Title: Proteome of Pseudomonas putida KT2440 isoprenol strain with CRISPRi of PP_0812, PP_0815 and PP_4189 versus control (rows 1–119 of 238)

Pseudomonas putida KT2440 engineered for isoprenol production was given a CRISPR interference array, in which a nuclease-dead Cas9 represses transcription of the genes its guide RNAs match. Two of the guides hit PP_0812 and PP_0815 in the cyo operon, which encodes the cytochrome bo3 ubiquinol oxidase. The third guide hits PP_4189. Whole-cell proteins were compared with a control strain.

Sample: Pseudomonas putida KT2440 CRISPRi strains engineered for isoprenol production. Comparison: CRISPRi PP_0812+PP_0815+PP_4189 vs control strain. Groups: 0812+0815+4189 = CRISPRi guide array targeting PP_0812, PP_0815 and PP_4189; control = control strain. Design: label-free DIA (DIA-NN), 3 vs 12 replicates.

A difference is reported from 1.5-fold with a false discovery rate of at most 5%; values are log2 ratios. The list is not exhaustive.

Of 1872 proteins compared, 92 were higher and 146 lower in “0812+0815+4189” than in “control”.

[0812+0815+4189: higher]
{"gene_name": "pntAA", "protein": "proton-translocating NAD(P)(+) transhydrogenase", "log2_fold_change": "+4.8", "same_direction_in": "3/3"}
{"gene_name": "PP_2006", "protein": "TULIP family P47-like protein", "log2_fold_change": "+4.2", "same_direction_in": "3/3"}
{"gene_name": "pntB", "protein": "NAD(P) transhydrogenase subunit beta", "log2_fold_change": "+3.4", "same_direction_in": "3/3"}
{"gene_name": "PP_4748", "protein": "Amino acid ABC transporter, periplasmic amino acid-binding protein", "log2_fold_change": "+2.8", "same_direction_in": "3/3"}
{"gene_name": "yfcH", "protein": "Conserved protein with NAD(P)-binding Rossmann-fold domain", "log2_fold_change": "+2.7", "same_direction_in": "2/2"}
{"gene_name": "PP_3775", "protein": "Sarcosine oxidase", "log2_fold_change": "+2.7", "same_direction_in": "3/3"}
{"gene_name": "phnW", "protein": "2-aminoethylphosphonate--pyruvate transaminase", "log2_fold_change": "+2.6", "same_direction_in": "3/3"}
{"gene_name": "PP_2007", "protein": "p-47-related protein", "log2_fold_change": "+2.5", "same_direction_in": "3/3"}
{"gene_name": "PP_3126", "protein": "Polysaccharide exported protein", "log2_fold_change": "+2.3", "same_direction_in": "3/3"}
{"gene_name": "phnX", "protein": "Phosphonoacetaldehyde hydrolase", "log2_fold_change": "+2.3", "same_direction_in": "3/3"}
{"gene_name": "PP_1983", "protein": "PAS/PAC/GAF sensor-containing diguanylate cyclase/phosphodiesterase", "log2_fold_change": "+2.2", "same_direction_in": "3/3"}
{"gene_name": "PP_4616", "protein": "YebG family protein", "log2_fold_change": "+2.2", "same_direction_in": "3/3"}
{"gene_name": "PP_2792", "protein": "DUF6285 domain-containing protein", "log2_fold_change": "+2.2", "same_direction_in": "3/3"}
{"gene_name": "PP_4554", "protein": "Activator of Hsp90 ATPase homologue 1-like C-terminal domain-containing protein", "log2_fold_change": "+2.2", "same_direction_in": "3/3"}
{"gene_name": "ccoO-I", "protein": "Cytochrome c oxidase subunit, cbb3-type", "log2_fold_change": "+2.0", "same_direction_in": "3/3"}
{"gene_name": "PP_2794", "protein": "Oxidoreductase, short chain dehydrogenase/reductase family", "log2_fold_change": "+2.0", "same_direction_in": "3/3"}
{"gene_name": "proC", "protein": "Pyrroline-5-carboxylate reductase", "log2_fold_change": "+2.0", "same_direction_in": "3/3"}
{"gene_name": "cioA", "protein": "Ubiquinol oxidase subunit I, cyanide insensitive", "log2_fold_change": "+1.9", "same_direction_in": "3/3"}
{"gene_name": "PP_2345", "protein": "PepSY domain-containing protein", "log2_fold_change": "+1.9", "same_direction_in": "3/3"}
{"gene_name": "braF", "protein": "High-affinity branched-chain amino acid transport ATP-binding protein BraF", "log2_fold_change": "+1.9", "same_direction_in": "3/3"}
{"gene_name": "ccoP-II", "protein": "Cbb3-type cytochrome c oxidase subunit", "log2_fold_change": "+1.9", "same_direction_in": "3/3"}
{"gene_name": "fpvA", "protein": "Outer membrane ferripyoverdine receptor FpvA, TonB-dependent", "log2_fold_change": "+1.9", "same_direction_in": "3/3"}
{"gene_name": "PP_2793", "protein": "Acyl-CoA dehydrogenase family protein", "log2_fold_change": "+1.8", "same_direction_in": "3/3"}
{"gene_name": "PP_1104", "protein": "AotO-related protein", "log2_fold_change": "+1.8", "same_direction_in": "2/2"}
{"gene_name": "PP_4555", "protein": "YCII-related domain-containing protein", "log2_fold_change": "+1.7", "same_direction_in": "3/3"}
{"gene_name": "PP_0544", "protein": "Arginine/agmatine antiporter", "log2_fold_change": "+1.7", "same_direction_in": "3/3"}
{"gene_name": "PP_5651", "protein": "Uncharacterized protein", "log2_fold_change": "+1.7", "same_direction_in": "3/3"}
{"gene_name": "PP_4488", "protein": "DUF2790 domain-containing protein", "log2_fold_change": "+1.7", "same_direction_in": "3/3"}
{"gene_name": "PP_2380", "protein": "Transporter", "log2_fold_change": "+1.6", "same_direction_in": "3/3"}
{"gene_name": "PP_3629", "protein": "PhnB-like domain-containing protein", "log2_fold_change": "+1.6", "same_direction_in": "3/3"}
{"gene_name": "cc", "protein": "Cytochrome c4", "log2_fold_change": "+1.6", "same_direction_in": "3/3"}
{"gene_name": "PP_2791", "protein": "Aminoglycoside phosphotransferase", "log2_fold_change": "+1.6", "same_direction_in": "3/3"}
{"gene_name": "PP_2330", "protein": "ATP-grasp domain-containing protein", "log2_fold_change": "+1.6", "same_direction_in": "2/2"}
{"gene_name": "livF-II", "protein": "High-affinity branched-chain amino acid transport ATP-binding protein", "log2_fold_change": "+1.5", "same_direction_in": "3/3"}
{"gene_name": "PP_5392", "protein": "Beta-propeller fold lactonase family protein", "log2_fold_change": "+1.5", "same_direction_in": "3/3"}
{"gene_name": "PP_0765", "protein": "Adhesin", "log2_fold_change": "+1.5", "same_direction_in": "3/3"}
{"gene_name": "ydcS", "protein": "Polyamine ABC transporter, periplasmic polyamine-binding protein", "log2_fold_change": "+1.4", "same_direction_in": "3/3"}
{"gene_name": "PP_4470", "protein": "Transcriptional regulator (Arc domain-containing)", "log2_fold_change": "+1.4", "same_direction_in": "3/3"}
{"gene_name": "PP_4959", "protein": "Diguanylate cyclase", "log2_fold_change": "+1.2", "same_direction_in": "3/3"}
{"gene_name": "hscB", "protein": "Co-chaperone protein HscB homolog", "log2_fold_change": "+1.2", "same_direction_in": "2/2"}
{"gene_name": "ppgL", "protein": "L-alpha-hydroxyglutaric acid gamma-lactonase", "log2_fold_change": "+1.2", "same_direction_in": "3/3"}
{"gene_name": "PP_1157", "protein": "Acetolactate synthase", "log2_fold_change": "+1.2", "same_direction_in": "3/3"}
{"gene_name": "aacs", "protein": "Acetoacetyl-coenzyme A synthetase", "log2_fold_change": "+1.1", "same_direction_in": "3/3"}
{"gene_name": "PP_2396", "protein": "DUF4174 domain-containing protein", "log2_fold_change": "+1.1", "same_direction_in": "3/3"}
{"gene_name": "gcvP2", "protein": "Glycine dehydrogenase (decarboxylating) 2", "log2_fold_change": "+1.1", "same_direction_in": "3/3"}
{"gene_name": "PP_4949", "protein": "Peptidase, TldD/PmbA family", "log2_fold_change": "+1.1", "same_direction_in": "3/3"}
{"gene_name": "PP_3134", "protein": "Transferase", "log2_fold_change": "+1.1", "same_direction_in": "3/3"}
{"gene_name": "PP_3316", "protein": "Chaperone-associated ATPase", "log2_fold_change": "+1.1", "same_direction_in": "3/3"}
{"gene_name": "PP_3705", "protein": "GAF domain-containing protein", "log2_fold_change": "+1.1", "same_direction_in": "3/3"}
{"gene_name": "PP_1235", "protein": "thioredoxin-dependent peroxiredoxin", "log2_fold_change": "+1.0", "same_direction_in": "3/3"}
{"gene_name": "PP_0408", "protein": "Hydrolase or acyltransferase", "log2_fold_change": "+1.0", "same_direction_in": "2/2"}

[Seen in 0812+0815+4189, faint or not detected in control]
{"gene_name": "syrB", "protein": "Syringomycin biosynthesis enzyme 2", "replicates_detected": "3/3"}
{"gene_name": "PP_3802", "protein": "Cation ABC transporter, ATP-binding protein", "replicates_detected": "3/3"}
{"gene_name": "PP_3787", "protein": "Beta-ketoacyl-[acyl-carrier-protein] synthase III N-terminal domain-containing protein", "replicates_detected": "3/3"}
{"gene_name": "PP_2379", "protein": "Cytochrome oxidase biogenesis protein", "replicates_detected": "3/3"}
{"gene_name": "dppA-I", "protein": "Dipeptide ABC transporter-periplasmic binding protein", "replicates_detected": "3/3"}
{"gene_name": "PP_3785", "protein": "Uncharacterized protein", "replicates_detected": "3/3"}
{"gene_name": "aspC", "protein": "Aminotransferase", "replicates_detected": "3/3"}

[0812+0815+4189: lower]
{"gene": "pedE", "protein_name": "Quinoprotein alcohol dehydrogenase PedE", "log2_fold_change": -8.7, "same_direction_in": "3/3"}
{"gene": "emrA", "protein_name": "Multidrug efflux transport system-membrane fusion protein", "log2_fold_change": -4.5, "same_direction_in": "2/2"}
{"gene": "dadA2", "protein_name": "D-amino acid dehydrogenase 2", "log2_fold_change": -3.7, "same_direction_in": "2/2"}
{"gene": "PP_0375", "protein_name": "Prolyl oligopeptidase family protein", "log2_fold_change": -2.9, "same_direction_in": "3/3"}
{"gene": "pqqC", "protein_name": "Pyrroloquinoline-quinone synthase", "log2_fold_change": -2.7, "same_direction_in": "3/3"}
{"gene": "lpxB", "protein_name": "Lipid-A-disaccharide synthase", "log2_fold_change": -2.7, "same_direction_in": "3/3"}
{"gene": "PP_4856", "protein_name": "Bacterioferritin", "log2_fold_change": -2.4, "same_direction_in": "3/3"}
{"gene": "aceA", "protein_name": "Isocitrate lyase", "log2_fold_change": -2.4, "same_direction_in": "3/3"}
{"gene": "gcvP1", "protein_name": "Glycine dehydrogenase (decarboxylating) 1", "log2_fold_change": -2.4, "same_direction_in": "2/2"}
{"gene": "nicB", "protein_name": "Nicotinate dehydrogenase subunit B", "log2_fold_change": -2.4, "same_direction_in": "3/3"}
{"gene": "PP_5700", "protein_name": "Ribosomal subunit interface protein", "log2_fold_change": -2.3, "same_direction_in": "2/2"}
{"gene": "hrpA", "protein_name": "ATP-dependent helicase HrpA", "log2_fold_change": -2.3, "same_direction_in": "3/3"}
{"gene": "PP_2182", "protein_name": "ProQ/FinO domain-containing protein", "log2_fold_change": -2.2, "same_direction_in": "3/3"}
{"gene": "PP_0178", "protein_name": "Efflux pump", "log2_fold_change": -2.2, "same_direction_in": "3/3"}
{"gene": "PP_4819", "protein_name": "Zinc finger/thioredoxin putative domain-containing protein", "log2_fold_change": -2.1, "same_direction_in": "3/3"}
{"gene": "pqqE", "protein_name": "PqqA peptide cyclase", "log2_fold_change": -2.1, "same_direction_in": "2/2"}
{"gene": "deaD", "protein_name": "ATP-dependent RNA helicase DeaD", "log2_fold_change": -2.0, "same_direction_in": "3/3"}
{"gene": "pqqB", "protein_name": "Coenzyme PQQ synthesis protein B", "log2_fold_change": -1.9, "same_direction_in": "3/3"}
{"gene": "sucD", "protein_name": "Succinate--CoA ligase", "log2_fold_change": -1.8, "same_direction_in": "3/3"}
{"gene": "lipA", "protein_name": "Lipoyl synthase", "log2_fold_change": -1.8, "same_direction_in": "2/2"}
{"gene": "PP_1272", "protein_name": "Multidrug efflux MFS membrane fusion protein", "log2_fold_change": -1.8, "same_direction_in": "2/2"}
{"gene": "PP_3091", "protein_name": "ImcF-like family protein", "log2_fold_change": -1.7, "same_direction_in": "3/3"}
{"gene": "PP_2436", "protein_name": "Transcriptional regulator, LysR family", "log2_fold_change": -1.7, "same_direction_in": "3/3"}
{"gene": "fruA", "protein_name": "protein-N(pi)-phosphohistidine--D-fructose phosphotransferase", "log2_fold_change": -1.7, "same_direction_in": "3/3"}
{"gene": "sucC", "protein_name": "Succinate--CoA ligase [ADP-forming] subunit beta", "log2_fold_change": -1.7, "same_direction_in": "3/3"}
{"gene": "xenB", "protein_name": "Xenobiotic reductase B", "log2_fold_change": -1.7, "same_direction_in": "2/2"}
{"gene": "PP_2059", "protein_name": "UPF0337 protein PP_2059", "log2_fold_change": -1.7, "same_direction_in": "3/3"}
{"gene": "PP_4911", "protein_name": "ABC-type transport auxiliary lipoprotein component domain-containing protein", "log2_fold_change": -1.7, "same_direction_in": "3/3"}
{"gene": "lpdV", "protein_name": "Dihydrolipoyl dehydrogenase", "log2_fold_change": -1.7, "same_direction_in": "3/3"}
{"gene": "sucA", "protein_name": "oxoglutarate dehydrogenase (succinyl-transferring)", "log2_fold_change": -1.7, "same_direction_in": "3/3"}
{"gene": "valS", "protein_name": "Valine--tRNA ligase", "log2_fold_change": -1.6, "same_direction_in": "3/3"}
{"gene": "PP_2128", "protein_name": "CheV-like chemotaxis protein", "log2_fold_change": -1.6, "same_direction_in": "3/3"}
{"gene": "cyoB", "protein_name": "Cytochrome bo(3) ubiquinol oxidase subunit 1", "log2_fold_change": -1.6, "same_direction_in": "3/3"}
{"gene": "yqeF", "protein_name": "Acetyl-CoA acetyltransferase", "log2_fold_change": -1.5, "same_direction_in": "2/2"}
{"gene": "PP_1631", "protein_name": "AMP nucleosidase", "log2_fold_change": -1.5, "same_direction_in": "2/2"}
{"gene": "PP_1389", "protein_name": "Oxaloacetate decarboxylase", "log2_fold_change": -1.4, "same_direction_in": "2/2"}
{"gene": "PP_5710", "protein_name": "Lipoprotein", "log2_fold_change": -1.3, "same_direction_in": "3/3"}
{"gene": "ydiJ", "protein_name": "D-2-hydroxyglutarate dehydrogenase", "log2_fold_change": -1.3, "same_direction_in": "3/3"}
{"gene": "PP_4018", "protein_name": "Acetyltransferase, GNAT family", "log2_fold_change": -1.3, "same_direction_in": "2/2"}
{"gene": "trhO", "protein_name": "tRNA uridine(34) hydroxylase", "log2_fold_change": -1.2, "same_direction_in": "2/2"}
{"gene": "tolR", "protein_name": "Tol-Pal system protein TolR", "log2_fold_change": -1.2, "same_direction_in": "3/3"}
{"gene": "sucB", "protein_name": "Dihydrolipoyllysine-residue succinyltransferase component of 2-oxoglutarate dehydrogenase complex", "log2_fold_change": -1.2, "same_direction_in": "3/3"}
{"gene": "PP_2220", "protein_name": "C4-type zinc finger protein, DksA/TraR family", "log2_fold_change": -1.2, "same_direction_in": "3/3"}
{"gene": "mmsA-I", "protein_name": "methylmalonate-semialdehyde dehydrogenase (CoA acylating)", "log2_fold_change": -1.2, "same_direction_in": "3/3"}
{"gene": "capB", "protein_name": "Cold shock protein CapB", "log2_fold_change": -1.2, "same_direction_in": "3/3"}
{"gene": "nrdB", "protein_name": "Ribonucleoside-diphosphate reductase subunit beta", "log2_fold_change": -1.2, "same_direction_in": "3/3"}
{"gene": "iscA", "protein_name": "Iron-binding protein IscA", "log2_fold_change": -1.1, "same_direction_in": "3/3"}
{"gene": "ribA", "protein_name": "GTP cyclohydrolase-2", "log2_fold_change": -1.1, "same_direction_in": "3/3"}
{"gene": "rluB", "protein_name": "Pseudouridine synthase", "log2_fold_change": -1.1, "same_direction_in": "3/3"}
{"gene": "PP_1737", "protein_name": "ABC transporter", "log2_fold_change": -1.1, "same_direction_in": "3/3"}
{"gene": "lpdG", "protein_name": "Dihydrolipoyl dehydrogenase", "log2_fold_change": -1.1, "same_direction_in": "3/3"}
{"gene": "plsX", "protein_name": "Phosphate acyltransferase", "log2_fold_change": -1.1, "same_direction_in": "3/3"}

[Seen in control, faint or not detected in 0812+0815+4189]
{"gene": "cyoA", "protein_name": "Ubiquinol oxidase subunit 2", "replicates_detected": "12/12"}
{"gene": "PP_1399", "protein_name": "Heme utilization protein", "replicates_detected": "12/12"}
{"gene": "PP_2663", "protein_name": "GfdT protein", "replicates_detected": "12/12"}
{"gene": "PP_2662", "protein_name": "Porin domain-containing protein", "replicates_detected": "11/12"}
{"gene": "PP_2668", "protein_name": "ABC efflux transporter, ATP-binding protein", "replicates_detected": "12/12"}
{"gene": "agmR", "protein_name": "Glycerol metabolism activator", "replicates_detected": "11/12"}
{"gene": "PP_2666", "protein_name": "Rhodanese domain-containing protein", "replicates_detected": "12/12"}
{"gene": "glnQ", "protein_name": "Glutamine transport ATP-binding protein GlnQ", "replicates_detected": "12/12"}
{"gene": "PP_2678", "protein_name": "Hydrolase", "replicates_detected": "10/12"}

CyoA was not detected in the knockdown, consistent with repression of the bo3 oxidase. Subunits of the cbb3-type oxidase and the cyanide-insensitive oxidase CioA are higher, as is the PntAA/PntB transhydrogenase. The quinoprotein alcohol dehydrogenase PedE and proteins for synthesis of its cofactor PQQ (PqqB, PqqC, PqqE) are much lower. This matters for a strain meant to accumulate an alcohol.